# PADG_03781, 60S ribosomal protein L30 in Paracoccidioides brasiliensis [C1G945]

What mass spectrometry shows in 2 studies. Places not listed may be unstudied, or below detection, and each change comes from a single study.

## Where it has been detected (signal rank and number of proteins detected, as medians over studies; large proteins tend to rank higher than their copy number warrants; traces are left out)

  cultured cells; rank 730 of 1800 (1 study)
  yeast cells; rank 830 of 1200 (1 study)

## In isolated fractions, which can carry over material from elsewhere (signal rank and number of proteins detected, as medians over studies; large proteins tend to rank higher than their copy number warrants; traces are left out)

  cultured cells, extracellular vesicles; rank 160 of 660 (1 study)